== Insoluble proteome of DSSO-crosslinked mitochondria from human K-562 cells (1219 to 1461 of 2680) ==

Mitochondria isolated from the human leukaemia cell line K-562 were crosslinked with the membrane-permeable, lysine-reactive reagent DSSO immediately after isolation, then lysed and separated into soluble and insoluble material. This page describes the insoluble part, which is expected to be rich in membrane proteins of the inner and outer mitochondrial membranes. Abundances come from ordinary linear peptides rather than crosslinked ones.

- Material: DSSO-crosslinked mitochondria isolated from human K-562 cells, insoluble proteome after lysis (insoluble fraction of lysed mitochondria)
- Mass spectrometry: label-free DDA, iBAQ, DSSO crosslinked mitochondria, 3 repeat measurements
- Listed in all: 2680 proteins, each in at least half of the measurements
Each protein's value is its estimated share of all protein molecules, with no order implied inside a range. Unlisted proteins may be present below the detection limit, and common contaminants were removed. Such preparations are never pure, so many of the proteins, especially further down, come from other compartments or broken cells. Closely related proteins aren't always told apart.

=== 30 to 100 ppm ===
gene	description
AARS1	Alanine--tRNA ligase, cytoplasmic
ABCD1	ATP-binding cassette sub-family D member 1
ABHD16A	Phosphatidylserine lipase ABHD16A
ACTR3	Actin-related protein 3
ADPGK	ADP-dependent glucokinase
AGPAT3	1-acyl-sn-glycerol-3-phosphate acyltransferase gamma
ALDH9A1	4-trimethylaminobutyraldehyde dehydrogenase
ALG1	Chitobiosyldiphosphodolichol beta-mannosyltransferase
ALYREF	THO complex subunit 4
AP2A2	AP-2 complex subunit alpha-2
APLP2	Amyloid beta precursor like protein 2
APOL2	Apolipoprotein L2
ASPH	Aspartyl/asparaginyl beta-hydroxylase
ATP7A	Copper-transporting ATPase 1
ATRAID	All-trans retinoic acid-induced differentiation factor
B2M	Beta-2-microglobulin
BCAP29	B-cell receptor-associated protein 29
BET1L	BET1-like protein
BLOC1S2	Biogenesis of lysosome-related organelles complex 1 subunit 2
BLVRB	Flavin reductase (NADPH)
BTF3	Transcription factor BTF3
C18orf32	UPF0729 protein C18orf32
C1GALT1	Glycoprotein-N-acetylgalactosamine 3-beta-galactosyltransferase 1
C6orf120	UPF0669 protein C6orf120
CAPNS1	Calpain small subunit 1
CAPRIN1	Caprin-1
CCDC127	Coiled-coil domain-containing protein 127
CEBPZOS	Protein CEBPZOS
CHDH	Choline dehydrogenase, mitochondrial
CHMP2A	Charged multivesicular body protein 2a
CHMP4B	Charged multivesicular body protein 4b
CLCN3	H(+)/Cl(-) exchange transporter 3
CLDND1	Claudin domain-containing protein 1
CLTB	Clathrin light chain B
COLGALT2	Procollagen galactosyltransferase 2
COMTD1	Catechol O-methyltransferase domain-containing protein 1
COQ8A	Atypical kinase COQ8A, mitochondrial
COQ9	Ubiquinone biosynthesis protein COQ9, mitochondrial
CREG1	Protein CREG1
CSNK1G2	Casein kinase I isoform gamma-2
CSNK2B	Casein kinase II subunit beta
CYB5A	Cytochrome b5
CYBA	Cytochrome b-245 light chain
CYFIP1	Cytoplasmic FMR1-interacting protein 1
CYFIP2	Cytoplasmic FMR1-interacting protein 2
DARS1	Aspartate--tRNA ligase, cytoplasmic
DBT	Lipoamide acyltransferase component of branched-chain alpha-keto acid dehydrogenase complex, mitochondrial
DDX39B	Spliceosome RNA helicase DDX39B
DDX3X/DDX3Y	ATP-dependent RNA helicase DDX3X
DDX5	Probable ATP-dependent RNA helicase DDX5
DHRS7B	Dehydrogenase/reductase SDR family member 7B
DIABLO	Diablo IAP-binding mitochondrial protein
DLG1	Disks large homolog 1
DMAC2	Distal membrane-arm assembly complex protein 2
DNAJA2	DnaJ homolog subfamily A member 2
DNAJB12	DnaJ homolog subfamily B member 12
ECSIT	Evolutionarily conserved signaling intermediate in Toll pathway, mitochondrial
EEF1E1	Eukaryotic translation elongation factor 1 epsilon-1
EIF2S1	Eukaryotic translation initiation factor 2 subunit 1
EIF3B	Eukaryotic translation initiation factor 3 subunit B
EIF3F	Eukaryotic translation initiation factor 3 subunit F
EIF3I	Eukaryotic translation initiation factor 3 subunit I
EIF4A3	Eukaryotic initiation factor 4A-III
EIF4H	Eukaryotic translation initiation factor 4H
ELAVL1	ELAV-like protein 1
ELOC	Elongin-C
EPRS1	Bifunctional glutamate/proline--tRNA ligase
ERBIN	Erbin
ERH	Enhancer of rudimentary homolog
ESYT2	Extended synaptotagmin-2
ETF1	Eukaryotic peptide chain release factor subunit 1
EXOC1	Exocyst complex component 1
EXOC5	Exocyst complex component 5
FAHD1	Oxaloacetate tautomerase FAHD1, mitochondrial
FASN	Fatty acid synthase
FASTKD2	FAST kinase domain-containing protein 2, mitochondrial
FBXL20	F-box/LRR-repeat protein 20
FLVCR1	Choline/ethanolamine transporter FLVCR1
FUCA1	Tissue alpha-L-fucosidase
FUS	RNA-binding protein FUS
G3BP1	Ras GTPase-activating protein-binding protein 1
G6PD	Glucose-6-phosphate 1-dehydrogenase
GALNT5	Polypeptide N-acetylgalactosaminyltransferase 5
GARS1	Glycine--tRNA ligase
GART	Trifunctional purine biosynthetic protein adenosine-3
GBA1	Lysosomal acid glucosylceramidase
GFM1	Elongation factor G, mitochondrial
GLS	Glutaminase kidney isoform, mitochondrial
GLUD2	Glutamate dehydrogenase 2, mitochondrial
GOLT1B	Vesicle transport protein GOT1B
GPAT4	Glycerol-3-phosphate acyltransferase 4
GRB2	Growth factor receptor-bound protein 2
GRHPR	Glyoxylate reductase/hydroxypyruvate reductase
GSR	Glutathione reductase, mitochondrial
HARS2	Histidine--tRNA ligase, mitochondrial
HAX1	HCLS1-associated protein X-1
HINT1	Adenosine 5'-monophosphoramidase HINT1
HNRNPA2B1	Heterogeneous nuclear ribonucleoproteins A2/B1
HNRNPK	Heterogeneous nuclear ribonucleoprotein K
HNRNPU	Heterogeneous nuclear ribonucleoprotein U
HSD17B7	3-keto-steroid reductase/17-beta-hydroxysteroid dehydrogenase 7
HSDL1	Inactive hydroxysteroid dehydrogenase-like protein 1
ICMT	Protein-S-isoprenylcysteine O-methyltransferase
IDH2	Isocitrate dehydrogenase [NADP], mitochondrial
IMPDH2	Inosine-5'-monophosphate dehydrogenase 2
IPO5	Importin-5
KIAA2013	Uncharacterized protein KIAA2013
LCLAT1	Lysocardiolipin acyltransferase 1
LCP1	Plastin-2
LDAH	Lipid droplet-associated hydrolase
LMAN2L	VIP36-like protein
LNPEP	Leucyl-cystinyl aminopeptidase
LONP2	Lon protease homolog 2, peroxisomal
LRRC57	Leucine-rich repeat-containing protein 57
LSG1	Large subunit GTPase 1 homolog
MAN1A1	Mannosyl-oligosaccharide 1,2-alpha-mannosidase IA
MAN2A1	Alpha-mannosidase 2
MAP2K2/MAP2K1	Dual specificity mitogen-activated protein kinase kinase 2
MAPRE1	Microtubule-associated protein RP/EB family member 1
MARCHF5	E3 ubiquitin-protein ligase MARCHF5
MCTS1/MCTS2	Malignant T-cell-amplified sequence 1
MIEF1	Mitochondrial ribosome and complex I assembly factor AltMIEF1
MINPP1	Multiple inositol polyphosphate phosphatase 1
MRM3	rRNA methyltransferase 3, mitochondrial
MRPL28	Large ribosomal subunit protein bL28m
MRPL35	Large ribosomal subunit protein bL35m
MRPL40	Large ribosomal subunit protein mL40
MRPL51	Large ribosomal subunit protein mL51
MRPL54	Large ribosomal subunit protein mL54
MRPS10	Small ribosomal subunit protein uS10m
MRPS14	Small ribosomal subunit protein uS14m
MRPS18C	Small ribosomal subunit protein bS18m
MRPS30	Large ribosomal subunit protein mL65
MRPS33	Small ribosomal subunit protein mS33
MTFP1	Mitochondrial fission process protein 1
MTPAP	Poly(A) RNA polymerase, mitochondrial
MYL3	Myosin light chain 3
MYO1C	Unconventional myosin-Ic
NAGLU	Alpha-N-acetylglucosaminidase
NAT14	Probable N-acetyltransferase 14
NAXE	NAD(P)H-hydrate epimerase
NDC1	Nucleoporin NDC1
NDRG3	Protein NDRG3
NDUFAF6	NADH dehydrogenase (ubiquinone) complex I, assembly factor 6
NDUFV3	NADH dehydrogenase [ubiquinone] flavoprotein 3, mitochondrial
NEU1	Sialidase-1
NIPSNAP2	Protein NipSnap homolog 2
NME3	Nucleoside diphosphate kinase 3
NOSTRIN	Nostrin
NSUN4	5-cytosine rRNA methyltransferase NSUN4
NUDT19	Acyl-coenzyme A diphosphatase NUDT19
ODR4	Protein odr-4 homolog
PEX7	Peroxisomal targeting signal 2 receptor
PFDN2	Prefoldin subunit 2
PGD	6-phosphogluconate dehydrogenase, decarboxylating
PI4K2A	Phosphatidylinositol 4-kinase type 2-alpha
PIP4K2B	Phosphatidylinositol 5-phosphate 4-kinase type-2 beta
PIP4K2C	Phosphatidylinositol 5-phosphate 4-kinase type-2 gamma
PPA2	Inorganic pyrophosphatase 2, mitochondrial
PPP2CA/PPP2CB	Serine/threonine-protein phosphatase 2A catalytic subunit alpha isoform
PPP2R1A	Serine/threonine-protein phosphatase 2A 65 kDa regulatory subunit A alpha isoform
PRKCB	Protein kinase C beta type
PSMA1	Proteasome subunit alpha type-1
PSMA4	Proteasome subunit alpha type-4
PTBP1	Polypyrimidine tract-binding protein 1
PTCD3	Small ribosomal subunit protein mS39
PTPMT1	Phosphatidylglycerophosphatase and protein-tyrosine phosphatase 1
PTPRA	Receptor-type tyrosine-protein phosphatase alpha
QSOX2	Sulfhydryl oxidase 2
RAB6B	Ras-related protein Rab-6B
RABAC1	Prenylated Rab acceptor protein 1
RCC1L	RCC1-like G exchanging factor-like protein
RDH10	Retinol dehydrogenase 10
RHBDD1	Rhomboid-related protein 4
RINT1	RAD50-interacting protein 1
RMND1	Required for meiotic nuclear division protein 1 homolog
RPS28	Small ribosomal subunit protein eS28
RRAGC/RRAGD	Ras-related GTP-binding protein C
RUSF1	RUS family member 1
S100A13	Protein S100-A13
SBDS	Ribosome maturation protein SBDS
SEC13	Protein SEC13 homolog
SEL1L	Protein sel-1 homolog 1
SEPTIN2	Septin-2
SERBP1	SERPINE1 mRNA-binding protein 1
SGPL1	Sphingosine-1-phosphate lyase 1
SIAE	Sialate O-acetylesterase
SIGMAR1	Sigma non-opioid intracellular receptor 1
SKP1	S-phase kinase-associated protein 1
SLC19A1	Reduced folate transporter
SLC1A4	Neutral amino acid transporter A
SLC25A15	Mitochondrial ornithine transporter 1
SLC25A32	Solute carrier family 25 member 32
SLC25A33	Solute carrier family 25 member 33
SLC27A4	Long-chain fatty acid transport protein 4
SLC38A5	Sodium-coupled neutral amino acid transporter 5
SMIM13	Small integral membrane protein 13
SNAPIN	SNARE-associated protein Snapin
SNRPF	Small nuclear ribonucleoprotein F
SNX11	Sorting nexin-11
SRM	Spermidine synthase
SRP68	Signal recognition particle subunit SRP68
ST6GAL1	Beta-galactoside alpha-2,6-sialyltransferase 1
STRAP	Serine-threonine kinase receptor-associated protein
STUB1	E3 ubiquitin-protein ligase CHIP
STX17	Syntaxin-17
STX18	Syntaxin-18
STX2	Syntaxin-2
STX8	Syntaxin-8
TAMM41	Phosphatidate cytidylyltransferase, mitochondrial
TAOK3	Serine/threonine-protein kinase TAO3
TARDBP	TAR DNA-binding protein 43
TARS1	Threonine--tRNA ligase 1, cytoplasmic
TARS2	Threonine--tRNA ligase, mitochondrial
TFB1M	Dimethyladenosine transferase 1, mitochondrial
TFB2M	Dimethyladenosine transferase 2, mitochondrial
TFR2	Transferrin receptor protein 2
TIMM29	Mitochondrial import inner membrane translocase subunit Tim29
TIMMDC1	Complex I assembly factor TIMMDC1, mitochondrial
TMEM160	Transmembrane protein 160
TMEM237	Transmembrane protein 237
TMEM30A	Cell cycle control protein 50A
TMEM41B	Transmembrane protein 41B
TMX4	Thioredoxin-related transmembrane protein 4
TOR1B	Torsin-1B
TRABD	TraB domain-containing protein
TRUB2	Pseudouridylate synthase TRUB2, mitochondrial
TSPAN14	Tetraspanin-14
TSPAN18	Tetraspanin-18
TUBA1C	Tubulin alpha-1C chain
TUBB6	Tubulin beta-6 chain
TXNDC17	Thioredoxin domain-containing protein 17
TYK2	Non-receptor tyrosine-protein kinase TYK2
U2AF2	Splicing factor U2AF 65 kDa subunit
UBE2V2	Ubiquitin-conjugating enzyme E2 variant 2
UQCR10	Cytochrome b-c1 complex subunit 9
VAMP2	Vesicle-associated membrane protein 2
VMA22	Vacuolar ATPase assembly protein VMA22
WARS1	Tryptophan--tRNA ligase, cytoplasmic
XRCC6	X-ray repair cross-complementing protein 6
YIPF2	Protein YIPF2
ZC3HAV1	Zinc finger CCCH-type antiviral protein 1
ZW10	Centromere/kinetochore protein zw10 homolog